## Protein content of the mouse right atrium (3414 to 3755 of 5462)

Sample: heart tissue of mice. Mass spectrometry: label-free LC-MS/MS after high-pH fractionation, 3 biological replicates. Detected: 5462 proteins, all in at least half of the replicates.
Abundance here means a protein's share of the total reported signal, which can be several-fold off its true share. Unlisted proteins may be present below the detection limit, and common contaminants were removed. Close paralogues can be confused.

rank	symbol	accession	name	share (ppm)
3414	Pnkp	ENSMUSP00000003044	polynucleotide kinase 3- phosphatase	9.3
3415	Txnrd3	ENSMUSP00000000828	thioredoxin reductase 3	9.3
3416	Sf3b5	Q923D4	Splicing factor 3B subunit 5	9.3
3417	Atg16l1	Q8C0J2	Autophagy-related protein 16-1	9.3
3418	Gnpat	P98192	Dihydroxyacetone phosphate acyltransferase	9.3
3419	Rnf214	Q8BFU3	RING finger protein 214	9.3
3420	Mrps10	ENSMUSP00000113343	mitochondrial ribosomal protein S10	9.3
3421	Aqp1	Q02013	Aquaporin-1	9.3
3422	Cmtr1	Q9DBC3	Cap-specific mRNA (nucleoside-2'-O-)-methyltransferase 1	9.3
3423	Mocs3	A2BDX3	Adenylyltransferase and sulfurtransferase MOCS3	9.3
3424	Plcl1	Q3USB7	Inactive phospholipase C-like protein 1	9.3
3425	Chchd1	Q9CQA6	Small ribosomal subunit protein mS37	9.3
3426	Znfx1	Q8R151	NFX1-type zinc finger-containing protein 1	9.3
3427	Qrich1	ENSMUSP00000006851	glutamine-rich 1	9.3
3428	Tatdn1	ENSMUSP00000105783	TatD DNase domain containing 1	9.2
3429	Pik3r1	P26450	Phosphatidylinositol 3-kinase regulatory subunit alpha	9.2
3430	Scyl1	ENSMUSP00000025890	SCY1-like 1 (S. cerevisiae)	9.2
3431	Phkg1	P07934	Phosphorylase b kinase gamma catalytic chain, skeletal muscle/heart isoform	9.2
3432	Arih2	Q9Z1K6	E3 ubiquitin-protein ligase ARIH2	9.2
3433	Arhgap18	Q8K0Q5	Rho GTPase-activating protein 18	9.2
3434	Tbcc	ENSMUSP00000048696	tubulin-specific chaperone C	9.2
3435	Cog7	ENSMUSP00000058990	component of oligomeric golgi complex 7	9.2
3436	Vps37c	Q8R105	Vacuolar protein sorting-associated protein 37C	9.2
3437	Tbl1xr1	Q8BHJ5	F-box-like/WD repeat-containing protein TBL1XR1	9.2
3438	Trio	Q0KL02	Triple functional domain protein	9.2
3439	Dpm1	O70152	Dolichol-phosphate mannosyltransferase subunit 1	9.2
3440	Nup98	ENSMUSP00000068530	nucleoporin 98	9.2
3441	Wipf1	Q8K1I7	WAS/WASL-interacting protein family member 1	9.1
3442	C1s1	ENSMUSP00000125531	complement component 1, s subcomponent 1	9.1
3443	"SEPT10"	ENSMUSP00000129023	septin 10	9.1
3444	Dgkz	ENSMUSP00000106934	diacylglycerol kinase zeta	9.1
3445	Rabif	Q91X96	Guanine nucleotide exchange factor MSS4	9.1
3446	Cdc16	Q8R349	Cell division cycle protein 16 homolog	9.1
3447	Tmem205	ENSMUSP00000137301	transmembrane protein 205	9.1
3448	Mcpt4	ENSMUSP00000038103	mast cell protease 4	9.1
3449	Spon1	Q8VCC9	Spondin-1	9.1
3450	Ppp1r1b	Q60829	Protein phosphatase 1 regulatory subunit 1B	9.1
3451	Stambp	Q9CQ26	STAM-binding protein	9
3452	Enpp4	Q8BTJ4	Bis(5'-adenosyl)-triphosphatase enpp4	9
3453	Macroh2a2	Q8CCK0	Core histone macro-H2A.2	9
3454	Paip1	Q8VE62	Polyadenylate-binding protein-interacting protein 1	9
3455	Tma7	Q8K003	Translation machinery-associated protein 7	9
3456	Myef2	Q8C854	Myelin expression factor 2	9
3457	Fam120c	Q8C3F2	Constitutive coactivator of PPAR-gamma-like protein 2	9
3458	Gm7964	ENSMUSP00000095927	predicted gene 7964	8.9
3459	Ube2g1	P62254	Ubiquitin-conjugating enzyme E2 G1	8.9
3460	Txlna	Q6PAM1	Alpha-taxilin	8.9
3461	Acin1	Q9JIX8	Apoptotic chromatin condensation inducer in the nucleus	8.9
3462	Tapt1	Q4VBD2	Transmembrane anterior posterior transformation protein 1	8.9
3463	Rp2	Q9EPK2	Protein XRP2	8.9
3464	Nt5dc2	ENSMUSP00000087680	5-nucleotidase domain containing 2	8.9
3465	Cdk16	Q04735	Cyclin-dependent kinase 16	8.9
3466	Dis3	Q9CSH3	Exosome complex exonuclease RRP44	8.9
3467	Prune2	Q52KR3	Protein prune homolog 2	8.8
3468	Scamp2	Q9ERN0	Secretory carrier-associated membrane protein 2	8.8
3469	Cxadr	P97792	Coxsackievirus and adenovirus receptor homolog	8.8
3470	Ncstn	P57716	Nicastrin	8.8
3471	Efl1	Q8C0D5	Elongation factor-like GTPase 1	8.8
3472	Ttc7b	E9Q6P5	Tetratricopeptide repeat protein 7B	8.8
3473	Ints6	Q6PCM2	Integrator complex subunit 6	8.7
3474	Cdc23	ENSMUSP00000122420	CDC23 cell division cycle 23	8.7
3475	Ripk1	Q60855	Receptor-interacting serine/threonine-protein kinase 1	8.7
3476	Phykpl	Q8R1K4	5-phosphohydroxy-L-lysine phospho-lyase	8.7
3477	Atp8a1	P70704	Phospholipid-transporting ATPase IA	8.7
3478	Snx4	Q91YJ2	Sorting nexin-4	8.7
3479	Lims2	Q91XD2	LIM and senescent cell antigen-like-containing domain protein 2	8.7
3480	Dock9	ENSMUSP00000047881	dedicator of cytokinesis 9	8.7
3481	Nedd4l	ENSMUSP00000132838	neural precursor cell expressed, developmentally down-regulated gene 4-like	8.7
3482	Ptbp3	ENSMUSP00000099947	polypyrimidine tract binding protein 3	8.7
3483	Xrn1	ENSMUSP00000034981	5-3 exoribonuclease 1	8.7
3484	Psmb10	O35955	Proteasome subunit beta type-10	8.7
3485	Gng10	Q9CXP8	Guanine nucleotide-binding protein G(I)/G(S)/G(O) subunit gamma-10	8.7
3486	Rnf7	Q9WTZ1	RING-box protein 2	8.7
3487	Nxpe5	ENSMUSP00000124929	neurexophilin and PC-esterase domain family, member 5	8.7
3488	Apoc4	Q61268	Apolipoprotein C-IV	8.7
3489	Masp2	Q91WP0	Mannan-binding lectin serine protease 2	8.7
3490	Stx6	Q9JKK1	Syntaxin-6	8.7
3491	Cep170	ENSMUSP00000059562	centrosomal protein 170	8.7
3492	Syn1	O88935	Synapsin-1	8.6
3493	Osbpl11	ENSMUSP00000039632	oxysterol binding protein-like 11	8.6
3494	Ttc19	Q8CC21	Tetratricopeptide repeat protein 19, mitochondrial	8.6
3495	Ccs	Q9WU84	Copper chaperone for superoxide dismutase	8.6
3496	Use1	Q9CQ56	Vesicle transport protein USE1	8.6
3497	Lemd2	Q6DVA0	LEM domain-containing protein 2	8.6
3498	Uqcc1	Q9CWU6	Ubiquinol-cytochrome c reductase complex assembly factor 1	8.6
3499	Hgfac	Q9R098	Hepatocyte growth factor activator serine protease	8.6
3500	Prkacb	P68181	cAMP-dependent protein kinase catalytic subunit beta	8.6
3501	Arhgef6	Q8K4I3	Rho guanine nucleotide exchange factor 6	8.6
3502	Ifih1	Q8R5F7	Interferon-induced helicase C domain-containing protein 1	8.5
3503	Poglut2	Q9JHP7	Protein O-glucosyltransferase 2	8.5
3504	Itsn2	ENSMUSP00000052758	intersectin 2	8.5
3505	Sirt3	Q8R104	NAD-dependent protein deacetylase sirtuin-3	8.5
3506	Mms19	Q9D071	MMS19 nucleotide excision repair protein homolog	8.5
3507	Hexim1	Q8R409	Protein HEXIM1	8.5
3508	Dhx29	Q6PGC1	ATP-dependent RNA helicase DHX29	8.5
3509	Abcc4	E9Q236	ATP-binding cassette sub-family C member 4	8.4
3510	Klc2	ENSMUSP00000112262	kinesin light chain 2	8.4
3511	Sel1l	Q9Z2G6	Protein sel-1 homolog 1	8.4
3512	Impact	O55091	Protein IMPACT	8.4
3513	Pdcl3	Q8BVF2	Phosducin-like protein 3	8.4
3514	Entpd5	ENSMUSP00000071939	ectonucleoside triphosphate diphosphohydrolase 5	8.4
3515	Irgq	Q8VIM9	Immunity-related GTPase family Q protein	8.4
3516	Thnsl2	Q80W22	Threonine synthase-like 2	8.4
3517	Pde3a	Q9Z0X4	cGMP-inhibited 3',5'-cyclic phosphodiesterase 3A	8.4
3518	Igfals	ENSMUSP00000060169	insulin-like growth factor binding protein, acid labile subunit	8.4
3519	Pds5a	ENSMUSP00000031104	PDS5, regulator of cohesion maintenance, homolog A (S. cerevisiae)	8.4
3520	Naa25	Q8BWZ3	N-alpha-acetyltransferase 25, NatB auxiliary subunit	8.4
3521	Pcdh7	ENSMUSP00000092376	protocadherin 7	8.4
3522	D8Ertd738e	Q8R1F0	Leydig cell tumor 10 kDa protein homolog	8.4
3523	Sntb1	Q99L88	Beta-1-syntrophin	8.4
3524	Fdps	Q920E5	Farnesyl pyrophosphate synthase	8.4
3525	Plod3	Q9R0E1	Multifunctional procollagen lysine hydroxylase and glycosyltransferase LH3	8.3
3526	Col4a2	P08122	Collagen alpha-2(IV) chain	8.3
3527	Kif1b	Q60575	Kinesin-like protein KIF1B	8.3
3528	Tbl1x	Q9QXE7	F-box-like/WD repeat-containing protein TBL1X	8.3
3529	Vsig4	ENSMUSP00000051521	V-set and immunoglobulin domain containing 4	8.3
3530	Mapk15	Q80Y86	Mitogen-activated protein kinase 15	8.3
3531	Srp19	ENSMUSP00000072386	signal recognition particle 19	8.3
3532	Wars2	Q9CYK1	Tryptophan--tRNA ligase, mitochondrial	8.3
3533	Mtpap	Q9D0D3	Poly(A) RNA polymerase, mitochondrial	8.3
3534	Sec11a	Q9R0P6	Signal peptidase complex catalytic subunit SEC11A	8.3
3535	Trim32	Q8CH72	E3 ubiquitin-protein ligase TRIM32	8.3
3536	Lima1	Q9ERG0	LIM domain and actin-binding protein 1	8.3
3537	Ap2s1	P62743	AP-2 complex subunit sigma	8.3
3538	Uba52/Ubb/Ubc	P62984	Ubiquitin-ribosomal protein eL40 fusion protein	8.3
3539	Sesn1	ENSMUSP00000097515	sestrin 1	8.3
3540	Pip4p2	Q9CZX7	Type 2 phosphatidylinositol 4,5-bisphosphate 4-phosphatase	8.3
3541	Dcaf6	Q9DC22	DDB1- and CUL4-associated factor 6	8.2
3542	Atl1	Q8BH66	Atlastin-1	8.2
3543	Pick1	ENSMUSP00000128126	protein interacting with C kinase 1	8.2
3544	Tbce	Q8CIV8	Tubulin-specific chaperone E	8.2
3545	Larp7	Q05CL8	La-related protein 7	8.2
3546	Cul9	Q80TT8	Cullin-9	8.2
3547	Cops7b	Q8BV13	COP9 signalosome complex subunit 7b	8.2
3548	Atp6v1f	Q9D1K2	V-type proton ATPase subunit F	8.2
3549	Pex14	Q9R0A0	Peroxisomal membrane protein PEX14	8.2
3550	Cog4	Q8R1U1	Conserved oligomeric Golgi complex subunit 4	8.2
3551	Minpp1	Q9Z2L6	Multiple inositol polyphosphate phosphatase 1	8.2
3552	Gba1	P17439	Lysosomal acid glucosylceramidase	8.1
3553	Vac14	Q80WQ2	Protein VAC14 homolog	8.1
3554	Rwdd1	Q9CQK7	RWD domain-containing protein 1	8.1
3555	Retn	Q99P87	Resistin	8.1
3556	Hmgn1	P18608	Non-histone chromosomal protein HMG-14	8.1
3557	Wipi2	Q80W47	WD repeat domain phosphoinositide-interacting protein 2	8.1
3558	Akap8	Q9DBR0	A-kinase anchor protein 8	8.1
3559	Actn3	O88990	Alpha-actinin-3	8.1
3560	Commd2	Q8BXC6	COMM domain-containing protein 2	8.1
3561	Afap1l1	Q8BZI0	Actin filament-associated protein 1-like 1	8.1
3562	Cstf2	Q8BIQ5	Cleavage stimulation factor subunit 2	8.1
3563	Lgals3bp	Q07797	Galectin-3-binding protein	8.1
3564	Nr3c1	P06537	Glucocorticoid receptor	8.1
3565	Thyn1	Q91YJ3	Thymocyte nuclear protein 1	8.1
3566	Nfkb2	Q9WTK5	Nuclear factor NF-kappa-B p100 subunit	8.1
3567	Stbd1	Q8C7E7	Starch-binding domain-containing protein 1	8.1
3568	Igfbp5	Q07079	Insulin-like growth factor-binding protein 5	8.1
3569	Reps1	O54916	RalBP1-associated Eps domain-containing protein 1	8
3570	Rufy3	Q9D394	Protein RUFY3	8
3571	Ppp6r2	ENSMUSP00000086167	protein phosphatase 6, regulatory subunit 2	8
3572	Rtn1	Q8K0T0	Reticulon-1	8
3573	Rabl6	Q5U3K5	Rab-like protein 6	8
3574	Sdhc	Q9CZB0	Succinate dehydrogenase cytochrome b560 subunit, mitochondrial	8
3575	Prpf31	Q8CCF0	U4/U6 small nuclear ribonucleoprotein Prp31	8
3576	Oard1	Q8R5F3	ADP-ribose glycohydrolase OARD1	8
3577	Ikbkg	O88522	NF-kappa-B essential modulator	8
3578	Bpnt2	Q80V26	Golgi-resident adenosine 3',5'-bisphosphate 3'-phosphatase	8
3579	Styxl2	Q148W8	Serine/threonine/tyrosine-interacting-like protein 2	8
3580	Mindy2	Q6PDI6	Ubiquitin carboxyl-terminal hydrolase MINDY-2	7.9
3581	Ahcyl2	Q68FL4	Putative adenosylhomocysteinase 3	7.9
3582	Renbp	ENSMUSP00000112277	renin binding protein	7.9
3583	Ctcf	Q61164	Transcriptional repressor CTCF	7.9
3584	Ilkap	Q8R0F6	Integrin-linked kinase-associated serine/threonine phosphatase 2C	7.9
3585	Acap2	Q6ZQK5	Arf-GAP with coiled-coil, ANK repeat and PH domain-containing protein 2	7.9
3586	Selenoo	Q9DBC0	Protein adenylyltransferase SelO, mitochondrial	7.9
3587	Glrx2	Q923X4	Glutaredoxin-2, mitochondrial	7.9
3588	Septin6	Q9R1T4	Septin-6	7.9
3589	Dmpk	P54265	Myotonin-protein kinase	7.9
3590	Ndnf	Q8C119	Protein NDNF	7.9
3591	Rchy1	Q9CR50	RING finger and CHY zinc finger domain-containing protein 1	7.9
3592	Csf1r	P09581	Macrophage colony-stimulating factor 1 receptor	7.9
3593	Adprs	Q8CG72	ADP-ribosylhydrolase ARH3	7.9
3594	Aars2	Q14CH7	Alanine--tRNA ligase, mitochondrial	7.8
3595	Dynlt3	P56387	Dynein light chain Tctex-type 3	7.8
3596	Fundc1	Q9DB70	FUN14 domain-containing protein 1	7.8
3597	Tubb3	Q9ERD7	Tubulin beta-3 chain	7.8
3598	Ddx23	ENSMUSP00000003450	DEAD (Asp-Glu-Ala-Asp) box polypeptide 23	7.8
3599	Rps6kb2	Q9Z1M4	Ribosomal protein S6 kinase beta-2	7.8
3600	Exoc5	Q3TPX4	Exocyst complex component 5	7.8
3601	Tbc1d8b	A3KGB4	TBC1 domain family member 8B	7.7
3602	Myd88	P22366	Myeloid differentiation primary response protein MyD88	7.7
3603	Ccdc50	Q810U5	Coiled-coil domain-containing protein 50	7.7
3604	Cenpv	Q9CXS4	Centromere protein V	7.7
3605	Borcs5	Q9D920	BLOC-1-related complex subunit 5	7.7
3606	Cdnf	Q8CC36	Cerebral dopamine neurotrophic factor	7.7
3607	Ythdf1	P59326	YTH domain-containing family protein 1	7.7
3608	Ptbp2	Q91Z31	Polypyrimidine tract-binding protein 2	7.7
3609	Vps33a	Q9D2N9	Vacuolar protein sorting-associated protein 33A	7.7
3610	Fhl3	Q9R059	Four and a half LIM domains protein 3	7.7
3611	Alox5	P48999	Polyunsaturated fatty acid 5-lipoxygenase	7.7
3612	Csdc2	Q91YQ3	Cold shock domain-containing protein C2	7.6
3613	Setd7	Q8VHL1	Histone-lysine N-methyltransferase SETD7	7.6
3614	Arglu1	Q3UL36	Arginine and glutamate-rich protein 1	7.6
3615	Fhod1	Q6P9Q4	FH1/FH2 domain-containing protein 1	7.6
3616	Sec61a1/Sec61a2	P61620	Protein transport protein Sec61 subunit alpha isoform 1	7.6
3617	Ndufaf8	A2AMZ4	NADH dehydrogenase [ubiquinone] 1 alpha subcomplex assembly factor 8	7.6
3618	Mogs	Q80UM7	Mannosyl-oligosaccharide glucosidase	7.6
3619	Mrvi1	ENSMUSP00000114578	MRV integration site 1	7.6
3620	Lclat1	Q3UN02	Lysocardiolipin acyltransferase 1	7.6
3621	Pkhd1l1	ENSMUSP00000129522	polycystic kidney and hepatic disease 1-like 1	7.6
3622	Fntb	Q8K2I1	Protein farnesyltransferase subunit beta	7.6
3623	Dnlz	Q9D113	DNL-type zinc finger protein	7.6
3624	Atg7	Q9D906	Ubiquitin-like modifier-activating enzyme ATG7	7.6
3625	Dpysl5	Q9EQF6	Dihydropyrimidinase-related protein 5	7.6
3626	Pdf	S4R2K0	Peptide deformylase, mitochondrial	7.5
3627	Sec63	Q8VHE0	Translocation protein SEC63 homolog	7.5
3628	Abca9	Q8K449	ATP-binding cassette sub-family A member 9	7.5
3629	Plbd2	Q3TCN2	Putative phospholipase B-like 2	7.5
3630	Tpmt	ENSMUSP00000021806	thiopurine methyltransferase	7.5
3631	Pecr	Q99MZ7	Peroxisomal trans-2-enoyl-CoA reductase	7.5
3632	Ccdc43	Q9CR29	Coiled-coil domain-containing protein 43	7.5
3633	Slc2a3	P32037	Solute carrier family 2, facilitated glucose transporter member 3	7.5
3634	Galnt1	O08912	Polypeptide N-acetylgalactosaminyltransferase 1	7.5
3635	Gatd1	Q8BFQ8	Glutamine amidotransferase-like class 1 domain-containing protein 1	7.5
3636	ENSMUSG00000025102	Q9CRC3	UPF0235 protein C15orf40 homolog	7.5
3637	Chmp6	P0C0A3	Charged multivesicular body protein 6	7.4
3638	Hdhd5	Q91WM2	Haloacid dehalogenase-like hydrolase domain-containing 5	7.4
3639	Nbea	Q9EPN1	Neurobeachin	7.4
3640	Top1	Q04750	DNA topoisomerase 1	7.4
3641	Idi1	ENSMUSP00000132780	isopentenyl-diphosphate delta isomerase	7.4
3642	Snx15	Q91WE1	Sorting nexin-15	7.4
3643	Eloa	Q8CB77	Elongin-A	7.4
3644	Tom1l1	ENSMUSP00000103500	target of myb1-like 1 (chicken)	7.4
3645	Pisd	Q8BSF4	Phosphatidylserine decarboxylase proenzyme, mitochondrial	7.4
3646	Csnk2a2	O54833	Casein kinase II subunit alpha'	7.4
3647	Map4k5	Q8BPM2	Mitogen-activated protein kinase kinase kinase kinase 5	7.4
3648	Angpt1	O08538	Angiopoietin-1	7.4
3649	Dctn6	Q9WUB4	Dynactin subunit 6	7.4
3650	Cdkn1b	P46414	Cyclin-dependent kinase inhibitor 1B	7.4
3651	Kpna1	Q60960	Importin subunit alpha-5	7.4
3652	Pithd1	Q8BWR2	PITH domain-containing protein 1	7.4
3653	Scyl2	Q8CFE4	SCY1-like protein 2	7.4
3654	Cmc4	Q61908	Cx9C motif-containing protein 4	7.4
3655	Nipsnap3b	Q9CQE1	Protein NipSnap homolog 3B	7.4
3656	Uckl1	Q91YL3	Uridine-cytidine kinase-like 1	7.4
3657	C1qa	P98086	Complement C1q subcomponent subunit A	7.3
3658	Stx18	Q8VDS8	Syntaxin-18	7.3
3659	Mkrn2	Q9ERV1	E3 ubiquitin-protein ligase makorin-2	7.3
3660	Srsf11	ENSMUSP00000113685	serine/arginine-rich splicing factor 11	7.3
3661	Ugt1a7	Q6ZQM8	UDP-glucuronosyltransferase 1A7	7.3
3662	Pym1	Q8CHP5	Partner of Y14 and mago	7.3
3663	Pyhin1	Q8BV49	Pyrin and HIN domain-containing protein 1	7.3
3664	Hectd3	Q3U487	E3 ubiquitin-protein ligase HECTD3	7.3
3665	Lage3	Q9CR70	EKC/KEOPS complex subunit Lage3	7.3
3666	Fam3c	Q91VU0	Protein FAM3C	7.3
3667	Erbin	Q80TH2	Erbin	7.3
3668	Rhob	P62746	Rho-related GTP-binding protein RhoB	7.3
3669	Trappc12	Q8K2L8	Trafficking protein particle complex subunit 12	7.2
3670	Cc2d1b	Q8BRN9	Coiled-coil and C2 domain-containing protein 1B	7.2
3671	Ccdc91	Q9D8L5	Coiled-coil domain-containing protein 91	7.2
3672	Atp11a	P98197	Phospholipid-transporting ATPase IH	7.2
3673	Cdc5l	Q6A068	Cell division cycle 5-like protein	7.2
3674	Eepd1	Q3TGW2	Endonuclease/exonuclease/phosphatase family domain-containing protein 1	7.2
3675	Gab1	Q9QYY0	GRB2-associated-binding protein 1	7.2
3676	Timm22	Q9CQ85	Mitochondrial import inner membrane translocase subunit Tim22	7.2
3677	ENSMUSG00000054676	ENSMUSP00000130271	RIKEN cDNA 1600014C10 gene	7.2
3678	Casp3	P70677	Caspase-3	7.2
3679	Cherp	ENSMUSP00000078469	calcium homeostasis endoplasmic reticulum protein	7.2
3680	Znf207	Q9JMD0	BUB3-interacting and GLEBS motif-containing protein ZNF207	7.2
3681	Fstl1	Q62356	Follistatin-related protein 1	7.2
3682	Plxna4	Q80UG2	Plexin-A4	7.2
3683	Mrps21	P58059	Small ribosomal subunit protein bS21m	7.2
3684	Hnrnpa3	Q8BG05	Heterogeneous nuclear ribonucleoprotein A3	7.2
3685	Vwa1	Q8R2Z5	von Willebrand factor A domain-containing protein 1	7.1
3686	Usp25	P57080	Ubiquitin carboxyl-terminal hydrolase 25	7.1
3687	Me2	Q99KE1	NAD-dependent malic enzyme, mitochondrial	7.1
3688	Vamp5	Q9Z2P8	Vesicle-associated membrane protein 5	7.1
3689	Frmd8	Q3UFK8	FERM domain-containing protein 8	7.1
3690	Dctn5	Q9QZB9	Dynactin subunit 5	7.1
3691	Tmed5	Q9CXE7	Transmembrane emp24 domain-containing protein 5	7.1
3692	Lactb	Q9EP89	Serine beta-lactamase-like protein LACTB, mitochondrial	7.1
3693	Wdfy3	Q6VNB8	WD repeat and FYVE domain-containing protein 3	7.1
3694	Golm1	Q91XA2	Golgi membrane protein 1	7.1
3695	Gpt2	Q8BGT5	Alanine aminotransferase 2	7.1
3696	Ptk2	P34152	Focal adhesion kinase 1	7.1
3697	Uck1	ENSMUSP00000002625	uridine-cytidine kinase 1	7.1
3698	Snx7	ENSMUSP00000029639	sorting nexin 7	7
3699	Pofut1	Q91ZW2	GDP-fucose protein O-fucosyltransferase 1	7
3700	Dock6	Q8VDR9	Dedicator of cytokinesis protein 6	7
3701	Vamp2	P63044	Vesicle-associated membrane protein 2	7
3702	Mob2	Q8VI63	MOB kinase activator 2	7
3703	Map1lc3b	Q9CQV6	Microtubule-associated protein 1 light chain 3 beta	7
3704	Osgep	ENSMUSP00000124039	O-sialoglycoprotein endopeptidase	7
3705	Col3a1	P08121	Collagen alpha-1(III) chain	7
3706	Rab27b	Q99P58	Ras-related protein Rab-27B	7
3707	Aox1	ENSMUSP00000001027	aldehyde oxidase 1	7
3708	Nup153	E9Q3G8	Nuclear pore complex protein Nup153	7
3709	Pik3r4	Q8VD65	Phosphoinositide 3-kinase regulatory subunit 4	7
3710	Pald1	ENSMUSP00000020289	phosphatase domain containing, paladin 1	6.9
3711	Hax1	O35387	HCLS1-associated protein X-1	6.9
3712	Mtrf1	Q8K126	Peptide chain release factor 1, mitochondrial	6.9
3713	Pls1	Q3V0K9	Plastin-1	6.9
3714	F9	P16294	Coagulation factor IX	6.9
3715	Ppp1r8	Q8R3G1	Nuclear inhibitor of protein phosphatase 1	6.9
3716	Glb1	P23780	Beta-galactosidase	6.9
3717	Ankrd17	Q99NH0	Ankyrin repeat domain-containing protein 17	6.9
3718	Ndufaf6	A2AIL4	NADH dehydrogenase (ubiquinone) complex I, assembly factor 6	6.9
3719	Pcm1	Q9R0L6	Pericentriolar material 1 protein	6.9
3720	Anapc1	P53995	Anaphase-promoting complex subunit 1	6.9
3721	ENSMUSG00000031983	Q8C3W1	Uncharacterized protein C1orf198 homolog	6.9
3722	Psmd10	Q9Z2X2	26S proteasome non-ATPase regulatory subunit 10	6.9
3723	Tmem38a	Q3TMP8	Trimeric intracellular cation channel type A	6.9
3724	Dcxr	Q91X52	L-xylulose reductase	6.9
3725	Fv1	P70213	Friend virus susceptibility protein 1	6.8
3726	Ucp3	P56501	Putative mitochondrial transporter UCP3	6.8
3727	Tmem177	Q8BPE4	Transmembrane protein 177	6.8
3728	Serpine2	Q07235	Glia-derived nexin	6.8
3729	Ano6	Q6P9J9	Anoctamin-6	6.8
3730	Plcg2	Q8CIH5	1-phosphatidylinositol 4,5-bisphosphate phosphodiesterase gamma-2	6.8
3731	Rel	ENSMUSP00000099928	reticuloendotheliosis oncogene	6.8
3732	Htt	ENSMUSP00000078945	huntingtin	6.8
3733	Hamp	Q9EQ21	Hepcidin	6.8
3734	Mindy1	Q76LS9	Ubiquitin carboxyl-terminal hydrolase MINDY-1	6.8
3735	Cd82	P40237	CD82 antigen	6.8
3736	Trip6	Q9Z1Y4	Thyroid receptor-interacting protein 6	6.8
3737	Rbpms2	Q8VC52	RNA-binding protein with multiple splicing 2	6.8
3738	Plekhm2	ENSMUSP00000081221	pleckstrin homology domain containing, family M (with RUN domain) member 2	6.8
3739	Dis3l2	Q8CI75	DIS3-like exonuclease 2	6.8
3740	Mthfd1l	Q3V3R1	Monofunctional C1-tetrahydrofolate synthase, mitochondrial	6.8
3741	Thbs4	Q9Z1T2	Thrombospondin-4	6.8
3742	Vsnl1	P62761	Visinin-like protein 1	6.8
3743	Alkbh7	Q9D6Z0	Alpha-ketoglutarate-dependent dioxygenase alkB homolog 7, mitochondrial	6.7
3744	Vps37b	Q8R0J7	Vacuolar protein sorting-associated protein 37B	6.7
3745	Cers4	Q9D6J1	Ceramide synthase 4	6.7
3746	Emilin2	ENSMUSP00000024849	elastin microfibril interfacer 2	6.7
3747	Agfg2	Q80WC7	Arf-GAP domain and FG repeat-containing protein 2	6.7
3748	Bltp2	Q5SYL3	Bridge-like lipid transfer protein family member 2	6.7
3749	Nup214	Q80U93	Nuclear pore complex protein Nup214	6.7
3750	Diaph2	ENSMUSP00000039334	diaphanous homolog 2 (Drosophila)	6.7
3751	Supt4h1a	P63271	Transcription elongation factor SPT4-A	6.7
3752	Pde2a	Q922S4	cGMP-dependent 3',5'-cyclic phosphodiesterase	6.7
3753	Ngp	O08692	Neutrophilic granule protein	6.7
3754	Gucy1b1	O54865	Guanylate cyclase soluble subunit beta-1	6.7
3755	Lsm7	Q9CQQ8	U6 snRNA-associated Sm-like protein LSm7	6.7